## SQOR (Sulfide:quinone oxidoreductase, mitochondrial), Sus scrofa [F1SN58]

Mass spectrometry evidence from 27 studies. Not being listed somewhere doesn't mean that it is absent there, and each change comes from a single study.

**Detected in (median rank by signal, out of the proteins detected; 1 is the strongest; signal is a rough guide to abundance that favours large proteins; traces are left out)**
proximal colon [#60 of 3500 (1 study)]
cecum [#63 of 3500 (1 study)]
stomach pylorus [#120 of 3000 (1 study)]
distal colon [#130 of 3200 (1 study)]
duodenum [#170 of 3500 (1 study)]
lung [#240 of 4600 (1 study)]
ileum [#220 of 3300 (1 study)]
sperm [#180 of 1500 (2 studies, 76 to 280)]
jejunum [#290 of 3500 (1 study)]
lung lower lobe [#360 of 3200 (1 study)]
sperm [#270 of 1700 (1 study)]
lung upper lobe [#360 of 2900 (1 study)]
pancreatic ductal organoids [#710 of 8300 (1 study)]
stomach fundus [#380 of 2400 (1 study)]
lung [#560 of 4200 (2 studies, 440 to 680)]
liver [#530 of 3700 (2 studies, 290 to 770)]
airway leukocytes [#450 of 2400 (1 study)]
caudate nucleus [#730 of 5100 (1 study)]
anterior pituitary cells [#840 of 6400 (1 study)]
cerebral cortex [#1000 of 4600 (1 study)]
breast [#720 of 2200 (1 study)]
glomerulus [#580 of 1400 (1 study)]
small intestine submucosa [#570 of 1300 (1 study)]
kidney [#970 of 3300 (1 study)]
artery [#790 of 2100 (1 study)]
jejunum [#660 of 1300 (1 study)]
jejunum (Sus scrofa domesticus with Porcine epidemic diarrhea virus) [#650 of 1300 (1 study)]
pancreas [#1500 of 6500 (2 studies, 960 to 2100)]
vocal fold [#820 of 1600 (1 study)]
endometrium [#1700 of 5100 (1 study)]
heart [#1300 of 2400 (1 study)]
heart left ventricle [#2100 of 3500 (1 study)]
longissimus dorsi muscle [#2600 of 5100 (1 study)]

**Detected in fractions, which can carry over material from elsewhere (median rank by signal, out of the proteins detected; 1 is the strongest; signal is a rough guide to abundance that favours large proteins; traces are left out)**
liver, microsomes [#360 of 1800 (1 study)]
liver, microsomes [#460 of 1600 (1 study)]

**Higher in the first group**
skeletal muscle (tibialis cranialis) of 3.5-month-old pigs | Duchenne muscular dystrophy model (DMD exon 52 deletion) vs wild type | 2× (n=3)

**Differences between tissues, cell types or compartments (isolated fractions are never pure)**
gastrointestinal mucus of adult pig | jejunum vs proximal colon | 1.5× lower (n=3)